## PF3D7_1369600 (Uncharacterized protein) in Plasmodium falciparum

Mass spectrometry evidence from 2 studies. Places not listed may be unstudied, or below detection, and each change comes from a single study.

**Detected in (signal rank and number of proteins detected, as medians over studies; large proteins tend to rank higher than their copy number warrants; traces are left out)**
* gametocytes  #2600 of 4300 (1 study)
* cultured cells  #2600 of 4200 (1 study)
* asexual blood stage (Plasmodium falciparum with Homo sapiens)  #4100 of 5900 (1 study)